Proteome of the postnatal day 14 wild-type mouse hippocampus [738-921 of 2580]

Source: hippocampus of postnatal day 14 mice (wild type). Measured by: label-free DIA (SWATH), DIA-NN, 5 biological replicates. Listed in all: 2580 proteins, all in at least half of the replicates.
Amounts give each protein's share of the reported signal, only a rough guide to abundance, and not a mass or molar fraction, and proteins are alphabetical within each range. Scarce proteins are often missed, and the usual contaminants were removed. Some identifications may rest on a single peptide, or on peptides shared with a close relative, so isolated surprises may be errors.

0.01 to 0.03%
{"gene_name": "Aars1", "accession": "Q8BGQ7", "protein_name": "Alanine--tRNA ligase, cytoplasmic"}
{"gene_name": "Abi2", "accession": "P62484", "protein_name": "Abl interactor 2"}
{"gene_name": "Acaa1a", "accession": "Q921H8", "protein_name": "3-ketoacyl-CoA thiolase A, peroxisomal"}
{"gene_name": "Acaa2", "accession": "Q8BWT1", "protein_name": "3-ketoacyl-CoA thiolase, mitochondrial"}
{"gene_name": "Acox1", "accession": "Q9R0H0", "protein_name": "Peroxisomal acyl-coenzyme A oxidase 1"}
{"gene_name": "Acsbg1", "accession": "Q99PU5", "protein_name": "Long-chain-fatty-acid--CoA ligase ACSBG1"}
{"gene_name": "Actr1a", "accession": "P61164", "protein_name": "Alpha-centractin"}
{"gene_name": "Ahcy", "accession": "P50247", "protein_name": "Adenosylhomocysteinase"}
{"gene_name": "Aldh1b1", "accession": "Q9CZS1", "protein_name": "Aldehyde dehydrogenase X, mitochondrial"}
{"gene_name": "Aldh4a1", "accession": "Q8CHT0", "protein_name": "Delta-1-pyrroline-5-carboxylate dehydrogenase, mitochondrial"}
{"gene_name": "Anxa5", "accession": "P48036", "protein_name": "Annexin A5"}
{"gene_name": "Ap1m1", "accession": "P35585", "protein_name": "AP-1 complex subunit mu-1"}
{"gene_name": "Ap3b2", "accession": "Q9JME5", "protein_name": "AP-3 complex subunit beta-2"}
{"gene_name": "App", "accession": "P12023", "protein_name": "Amyloid-beta precursor protein"}
{"gene_name": "Arl6ip5", "accession": "Q8R5J9", "protein_name": "PRA1 family protein 3"}
{"gene_name": "Atp5pf", "accession": "P97450", "protein_name": "ATP synthase peripheral stalk subunit F6, mitochondrial"}
{"gene_name": "Atp6v1g1", "accession": "Q9CR51", "protein_name": "V-type proton ATPase subunit G 1"}
{"gene_name": "Atp6v1g2", "accession": "Q9WTT4", "protein_name": "V-type proton ATPase subunit G 2"}
{"gene_name": "Auh", "accession": "Q9JLZ3", "protein_name": "Methylglutaconyl-CoA hydratase, mitochondrial"}
{"gene_name": "Bax", "accession": "Q07813", "protein_name": "Apoptosis regulator BAX"}
{"gene_name": "Cab39", "accession": "Q06138", "protein_name": "Calcium-binding protein 39"}
{"gene_name": "Cacna2d1", "accession": "O08532", "protein_name": "Voltage-dependent calcium channel subunit alpha-2/delta-1"}
{"gene_name": "Cacybp", "accession": "Q9CXW3", "protein_name": "Calcyclin-binding protein"}
{"gene_name": "Cadm1", "accession": "Q8R5M8", "protein_name": "Cell adhesion molecule 1"}
{"gene_name": "Cadm3", "accession": "Q99N28", "protein_name": "Cell adhesion molecule 3"}
{"gene_name": "Cadm4", "accession": "Q8R464", "protein_name": "Cell adhesion molecule 4"}
{"gene_name": "Camk1d", "accession": "Q8BW96", "protein_name": "Calcium/calmodulin-dependent protein kinase type 1D"}
{"gene_name": "Camk4", "accession": "P08414", "protein_name": "Calcium/calmodulin-dependent protein kinase type IV"}
{"gene_name": "Caprin1", "accession": "Q60865", "protein_name": "Caprin-1"}
{"gene_name": "Cat", "accession": "P24270", "protein_name": "Catalase"}
{"gene_name": "Cbx3", "accession": "P23198", "protein_name": "Chromobox protein homolog 3"}
{"gene_name": "Cd47", "accession": "Q61735", "protein_name": "Leukocyte surface antigen CD47"}
{"gene_name": "Cdh13", "accession": "Q9WTR5", "protein_name": "Cadherin-13"}
{"gene_name": "Cds2", "accession": "Q99L43", "protein_name": "Phosphatidate cytidylyltransferase 2"}
{"gene_name": "Celf2", "accession": "Q9Z0H4", "protein_name": "CUGBP Elav-like family member 2"}
{"gene_name": "Cntnap1", "accession": "O54991", "protein_name": "Contactin-associated protein 1"}
{"gene_name": "Csnk2b", "accession": "P67871", "protein_name": "Casein kinase II subunit beta"}
{"gene_name": "Dctn1", "accession": "O08788", "protein_name": "Dynactin subunit 1"}
{"gene_name": "Dctn3", "accession": "Q9Z0Y1", "protein_name": "Dynactin subunit 3"}
{"gene_name": "Dcx", "accession": "O88809", "protein_name": "Neuronal migration protein doublecortin"}
{"gene_name": "Dusp3", "accession": "Q9D7X3", "protein_name": "Dual specificity protein phosphatase 3"}
{"gene_name": "Dync1li1", "accession": "Q8R1Q8", "protein_name": "Cytoplasmic dynein 1 light intermediate chain 1"}
{"gene_name": "Eif1", "accession": "P48024", "protein_name": "Eukaryotic translation initiation factor 1"}
{"gene_name": "Eif2s1", "accession": "Q6ZWX6", "protein_name": "Eukaryotic translation initiation factor 2 subunit 1"}
{"gene_name": "Eif3c", "accession": "Q8R1B4", "protein_name": "Eukaryotic translation initiation factor 3 subunit C"}
{"gene_name": "Eif3f", "accession": "Q9DCH4", "protein_name": "Eukaryotic translation initiation factor 3 subunit F"}
{"gene_name": "Elavl1", "accession": "P70372", "protein_name": "ELAV-like protein 1"}
{"gene_name": "Enoph1", "accession": "Q8BGB7", "protein_name": "Enolase-phosphatase E1"}
{"gene_name": "Epb41l1", "accession": "Q9Z2H5", "protein_name": "Band 4.1-like protein 1"}
{"gene_name": "Epb41l3", "accession": "Q9WV92", "protein_name": "Band 4.1-like protein 3"}
{"gene_name": "Epdr1", "accession": "Q99M71", "protein_name": "Mammalian ependymin-related protein 1"}
{"gene_name": "Etf1", "accession": "Q8BWY3", "protein_name": "Eukaryotic peptide chain release factor subunit 1"}
{"gene_name": "Etfb", "accession": "Q9DCW4", "protein_name": "Electron transfer flavoprotein subunit beta"}
{"gene_name": "Farsa", "accession": "Q8C0C7", "protein_name": "Phenylalanine--tRNA ligase alpha subunit"}
{"gene_name": "Fbxo2", "accession": "Q80UW2", "protein_name": "F-box only protein 2"}
{"gene_name": "Flot1", "accession": "O08917", "protein_name": "Flotillin-1"}
{"gene_name": "Fubp1", "accession": "Q91WJ8", "protein_name": "Far upstream element-binding protein 1"}
{"gene_name": "Gdpd1", "accession": "Q9CRY7", "protein_name": "Lysophospholipase D GDPD1"}
{"gene_name": "Get3", "accession": "O54984", "protein_name": "ATPase GET3"}
{"gene_name": "Git1", "accession": "Q68FF6", "protein_name": "ARF GTPase-activating protein GIT1"}
{"gene_name": "Glo1", "accession": "Q9CPU0", "protein_name": "Lactoylglutathione lyase"}
{"gene_name": "Gltp", "accession": "Q9JL62", "protein_name": "Glycolipid transfer protein"}
{"gene_name": "Gnai3", "accession": "Q9DC51", "protein_name": "Guanine nucleotide-binding protein G(i) subunit alpha-3"}
{"gene_name": "Gnas", "accession": "Q6R0H7", "protein_name": "Guanine nucleotide-binding protein G(s) subunit alpha isoforms XLas"}
{"gene_name": "Gpc1", "accession": "Q9QZF2", "protein_name": "Glypican-1"}
{"gene_name": "Gpx4", "accession": "O70325", "protein_name": "Phospholipid hydroperoxide glutathione peroxidase GPX4"}
{"gene_name": "Grb2", "accession": "Q60631", "protein_name": "Growth factor receptor-bound protein 2"}
{"gene_name": "Gsto1", "accession": "O09131", "protein_name": "Glutathione S-transferase omega-1"}
{"gene_name": "Hadha", "accession": "Q8BMS1", "protein_name": "Trifunctional enzyme subunit alpha, mitochondrial"}
{"gene_name": "Hars1", "accession": "Q61035", "protein_name": "Histidine--tRNA ligase, cytoplasmic"}
{"gene_name": "Hmgcs1", "accession": "Q8JZK9", "protein_name": "Hydroxymethylglutaryl-CoA synthase, cytoplasmic"}
{"gene_name": "Hmgcs2/Hmgcs1", "accession": "P54869", "protein_name": "Hydroxymethylglutaryl-CoA synthase, mitochondrial"}
{"gene_name": "Hnrnpr", "accession": "Q8VHM5", "protein_name": "Heterogeneous nuclear ribonucleoprotein R"}
{"gene_name": "Hsd17b10", "accession": "O08756", "protein_name": "3-hydroxyacyl-CoA dehydrogenase type-2"}
{"gene_name": "Hspa4l", "accession": "P48722", "protein_name": "Heat shock 70 kDa protein 4L"}
{"gene_name": "Hyou1", "accession": "Q9JKR6", "protein_name": "Hypoxia up-regulated protein 1"}
{"gene_name": "Itpa", "accession": "Q9D892", "protein_name": "Inosine triphosphate pyrophosphatase"}
{"gene_name": "Kcnab2", "accession": "P62482", "protein_name": "Voltage-gated potassium channel subunit beta-2"}
{"gene_name": "Khdrbs3", "accession": "Q9R226", "protein_name": "KH domain-containing, RNA-binding, signal transduction-associated protein 3"}
{"gene_name": "Khsrp", "accession": "Q3U0V1", "protein_name": "Far upstream element-binding protein 2"}
{"gene_name": "Kif1a", "accession": "P33173", "protein_name": "Kinesin-like protein KIF1A"}
{"gene_name": "Kif2a", "accession": "P28740", "protein_name": "Kinesin-like protein KIF2A"}
{"gene_name": "Kif5c", "accession": "P28738", "protein_name": "Kinesin heavy chain isoform 5C"}
{"gene_name": "Klc1", "accession": "O88447", "protein_name": "Kinesin light chain 1"}
{"gene_name": "Lancl2", "accession": "Q9JJK2", "protein_name": "LanC-like protein 2"}
{"gene_name": "Lap3", "accession": "Q9CPY7", "protein_name": "Cytosol aminopeptidase"}
{"gene_name": "Lgi1", "accession": "Q9JIA1", "protein_name": "Leucine-rich glioma-inactivated protein 1"}
{"gene_name": "Lmnb1", "accession": "P14733", "protein_name": "Lamin-B1"}
{"gene_name": "Lrpprc", "accession": "Q6PB66", "protein_name": "Leucine-rich PPR motif-containing protein, mitochondrial"}
{"gene_name": "Lta4h", "accession": "P24527", "protein_name": "Leukotriene A-4 hydrolase"}
{"gene_name": "Macroh2a2", "accession": "Q8CCK0", "protein_name": "Core histone macro-H2A.2"}
{"gene_name": "Maoa", "accession": "Q64133", "protein_name": "Amine oxidase [flavin-containing] A"}
{"gene_name": "Mcu", "accession": "Q3UMR5", "protein_name": "Calcium uniporter protein, mitochondrial"}
{"gene_name": "Me1", "accession": "P06801", "protein_name": "NADP-dependent malic enzyme"}
{"gene_name": "Mpst", "accession": "Q99J99", "protein_name": "3-mercaptopyruvate sulfurtransferase"}
{"gene_name": "Mrpl12", "accession": "Q9DB15", "protein_name": "Large ribosomal subunit protein bL12m"}
{"gene_name": "Mt-Cyb", "accession": "P00158", "protein_name": "Cytochrome b"}
{"gene_name": "Mtch1", "accession": "Q791T5", "protein_name": "Mitochondrial carrier homolog 1"}
{"gene_name": "Mtdh", "accession": "Q80WJ7", "protein_name": "Protein LYRIC"}
{"gene_name": "Myl12b", "accession": "Q3THE2", "protein_name": "Myosin regulatory light chain 12B"}
{"gene_name": "Naxe", "accession": "Q8K4Z3", "protein_name": "NAD(P)H-hydrate epimerase"}
{"gene_name": "Nceh1", "accession": "Q8BLF1", "protein_name": "Neutral cholesterol ester hydrolase 1"}
{"gene_name": "Ncs1", "accession": "Q8BNY6", "protein_name": "Neuronal calcium sensor 1"}
{"gene_name": "Ndrg4", "accession": "Q8BTG7", "protein_name": "Protein NDRG4"}
{"gene_name": "Ndufa11", "accession": "Q9D8B4", "protein_name": "NADH dehydrogenase [ubiquinone] 1 alpha subcomplex subunit 11"}
{"gene_name": "Ndufa9", "accession": "Q9DC69", "protein_name": "NADH dehydrogenase [ubiquinone] 1 alpha subcomplex subunit 9, mitochondrial"}
{"gene_name": "Nfasc", "accession": "Q810U3", "protein_name": "Neurofascin"}
{"gene_name": "Nherf1", "accession": "P70441", "protein_name": "Na(+)/H(+) exchange regulatory cofactor NHE-RF1"}
{"gene_name": "Nln", "accession": "Q91YP2", "protein_name": "Neurolysin, mitochondrial"}
{"gene_name": "Nsfl1c", "accession": "Q9CZ44", "protein_name": "NSFL1 cofactor p47"}
{"gene_name": "Numbl", "accession": "O08919", "protein_name": "Numb-like protein"}
{"gene_name": "Ogdhl", "accession": "E9Q7L0", "protein_name": "Transket_pyr domain-containing protein"}
{"gene_name": "Pcdh1", "accession": "Q8CFX3", "protein_name": "Protocadherin 1"}
{"gene_name": "Pcmt1", "accession": "P23506", "protein_name": "Protein-L-isoaspartate(D-aspartate) O-methyltransferase"}
{"gene_name": "Pcsk1n", "accession": "Q9QXV0", "protein_name": "ProSAAS"}
{"gene_name": "Pdap1", "accession": "Q3UHX2", "protein_name": "28 kDa heat- and acid-stable phosphoprotein"}
{"gene_name": "Pde1b/Pde1a", "accession": "Q01065", "protein_name": "Dual specificity calcium/calmodulin-dependent 3',5'-cyclic nucleotide phosphodiesterase 1B"}
{"gene_name": "Pgd", "accession": "Q9DCD0", "protein_name": "6-phosphogluconate dehydrogenase, decarboxylating"}
{"gene_name": "Pgp", "accession": "Q8CHP8", "protein_name": "Glycerol-3-phosphate phosphatase"}
{"gene_name": "Phyhipl", "accession": "Q8BGT8", "protein_name": "Phytanoyl-CoA hydroxylase-interacting protein-like"}
{"gene_name": "Pin1", "accession": "Q9QUR7", "protein_name": "Peptidyl-prolyl cis-trans isomerase NIMA-interacting 1"}
{"gene_name": "Plcb1", "accession": "Q9Z1B3", "protein_name": "1-phosphatidylinositol 4,5-bisphosphate phosphodiesterase beta-1"}
{"gene_name": "Ppp1ca", "accession": "P62137", "protein_name": "Serine/threonine-protein phosphatase PP1-alpha catalytic subunit"}
{"gene_name": "Ppp1cb", "accession": "P62141", "protein_name": "Serine/threonine-protein phosphatase PP1-beta catalytic subunit"}
{"gene_name": "Ppp1r7", "accession": "Q3UM45", "protein_name": "Protein phosphatase 1 regulatory subunit 7"}
{"gene_name": "Ppp2r2a", "accession": "Q6P1F6", "protein_name": "Serine/threonine-protein phosphatase 2A 55 kDa regulatory subunit B alpha isoform"}
{"gene_name": "Prkcb", "accession": "P68404", "protein_name": "Protein kinase C beta type"}
{"gene_name": "Prmt1", "accession": "Q9JIF0", "protein_name": "Protein arginine N-methyltransferase 1"}
{"gene_name": "Prpf19", "accession": "Q99KP6", "protein_name": "Pre-mRNA-processing factor 19"}
{"gene_name": "Psmc1", "accession": "P62192", "protein_name": "26S proteasome regulatory subunit 4"}
{"gene_name": "Psmc4", "accession": "P54775", "protein_name": "26S proteasome regulatory subunit 6B"}
{"gene_name": "Psmd4", "accession": "O35226", "protein_name": "26S proteasome non-ATPase regulatory subunit 4"}
{"gene_name": "Psme1", "accession": "P97371", "protein_name": "Proteasome activator complex subunit 1"}
{"gene_name": "Ptk2b", "accession": "Q9QVP9", "protein_name": "Protein-tyrosine kinase 2-beta"}
{"gene_name": "Ptpa", "accession": "P58389", "protein_name": "Serine/threonine-protein phosphatase 2A activator"}
{"gene_name": "Ptprs", "accession": "B0V2N1", "protein_name": "Receptor-type tyrosine-protein phosphatase S"}
{"gene_name": "Rab21", "accession": "P35282", "protein_name": "Ras-related protein Rab-21"}
{"gene_name": "Rab6a", "accession": "P35279", "protein_name": "Ras-related protein Rab-6A"}
{"gene_name": "Rab6b", "accession": "P61294", "protein_name": "Ras-related protein Rab-6B"}
{"gene_name": "Rbbp4", "accession": "Q60972", "protein_name": "Histone-binding protein RBBP4"}
{"gene_name": "Rcn2", "accession": "Q8BP92", "protein_name": "Reticulocalbin-2"}
{"gene_name": "Rpl21", "accession": "O09167", "protein_name": "Large ribosomal subunit protein eL21"}
{"gene_name": "Rpl5", "accession": "P47962", "protein_name": "Large ribosomal subunit protein uL18"}
{"gene_name": "Rpn1", "accession": "Q91YQ5", "protein_name": "Dolichyl-diphosphooligosaccharide--protein glycosyltransferase subunit 1"}
{"gene_name": "Rpn2", "accession": "Q9DBG6", "protein_name": "Dolichyl-diphosphooligosaccharide--protein glycosyltransferase subunit 2"}
{"gene_name": "Scamp1", "accession": "Q8K021", "protein_name": "Secretory carrier-associated membrane protein 1"}
{"gene_name": "Septin2", "accession": "P42208", "protein_name": "Septin-2"}
{"gene_name": "Septin9", "accession": "Q80UG5", "protein_name": "Septin-9"}
{"gene_name": "Sgta", "accession": "Q8BJU0", "protein_name": "Small glutamine-rich tetratricopeptide repeat-containing protein alpha"}
{"gene_name": "Sh3bgrl", "accession": "Q9JJU8", "protein_name": "Adapter Sh3bgrl"}
{"gene_name": "Slc4a4", "accession": "O88343", "protein_name": "Electrogenic sodium bicarbonate cotransporter 1"}
{"gene_name": "Slc8a1", "accession": "P70414", "protein_name": "Sodium/calcium exchanger 1"}
{"gene_name": "Smap1", "accession": "Q91VZ6", "protein_name": "Stromal membrane-associated protein 1"}
{"gene_name": "Snap47", "accession": "Q8R570", "protein_name": "Synaptosomal-associated protein 47"}
{"gene_name": "Snrpd1", "accession": "P62315", "protein_name": "Small nuclear ribonucleoprotein Sm D1"}
{"gene_name": "Snrpd2", "accession": "P62317", "protein_name": "Small nuclear ribonucleoprotein Sm D2"}
{"gene_name": "Snx3", "accession": "O70492", "protein_name": "Sorting nexin-3"}
{"gene_name": "Sptbn2", "accession": "Q68FG2", "protein_name": "Spectrin beta chain"}
{"gene_name": "Srcin1", "accession": "Q9QWI6", "protein_name": "SRC kinase signaling inhibitor 1"}
{"gene_name": "Srr", "accession": "Q9QZX7", "protein_name": "Serine racemase"}
{"gene_name": "Srsf7", "accession": "Q8BL97", "protein_name": "Serine/arginine-rich splicing factor 7"}
{"gene_name": "Ssr1", "accession": "Q9CY50", "protein_name": "Translocon-associated protein subunit alpha"}
{"gene_name": "Strap", "accession": "Q9Z1Z2", "protein_name": "Serine-threonine kinase receptor-associated protein"}
{"gene_name": "Stum", "accession": "Q0VBF8", "protein_name": "Protein stum homolog"}
{"gene_name": "Synj1", "accession": "Q8CHC4", "protein_name": "Synaptojanin-1"}
{"gene_name": "Synpr", "accession": "Q8BGN8", "protein_name": "Synaptoporin"}
{"gene_name": "Tfg", "accession": "Q9Z1A1", "protein_name": "PB1 domain-containing protein"}
{"gene_name": "Thop1", "accession": "Q8C1A5", "protein_name": "Thimet oligopeptidase"}
{"gene_name": "Tmem33", "accession": "Q9CR67", "protein_name": "Transmembrane protein 33"}
{"gene_name": "Tom1l2", "accession": "Q5SRX1", "protein_name": "TOM1-like protein 2"}
{"gene_name": "Tppp3", "accession": "Q9CRB6", "protein_name": "Tubulin polymerization-promoting protein family member 3"}
{"gene_name": "Trappc14", "accession": "Q3UTZ3", "protein_name": "Trafficking protein particle complex subunit 14"}
{"gene_name": "Trim32", "accession": "Q8CH72", "protein_name": "E3 ubiquitin-protein ligase TRIM32"}
{"gene_name": "Tst", "accession": "P52196", "protein_name": "Thiosulfate sulfurtransferase"}
{"gene_name": "Ttyh1", "accession": "Q9D3A9", "protein_name": "Protein tweety homolog 1"}
{"gene_name": "Twf1", "accession": "Q91YR1", "protein_name": "Twinfilin-1"}
{"gene_name": "Txnrd1", "accession": "Q9JMH6", "protein_name": "Thioredoxin reductase 1, cytoplasmic"}
{"gene_name": "U2af2", "accession": "P26369", "protein_name": "Splicing factor U2AF 65 kDa subunit"}
{"gene_name": "Ube2k", "accession": "P61087", "protein_name": "Ubiquitin-conjugating enzyme E2 K"}
{"gene_name": "Uchl3", "accession": "Q9JKB1", "protein_name": "Ubiquitin carboxyl-terminal hydrolase isozyme L3"}
{"gene_name": "Vps26b", "accession": "Q8C0E2", "protein_name": "Vacuolar protein sorting-associated protein 26B"}
{"gene_name": "Wars1", "accession": "P32921", "protein_name": "Tryptophan--tRNA ligase, cytoplasmic"}
{"gene_name": "Xpnpep1", "accession": "Q6P1B1", "protein_name": "Xaa-Pro aminopeptidase 1"}
{"gene_name": "Ybx1", "accession": "P62960", "protein_name": "Y-box-binding protein 1"}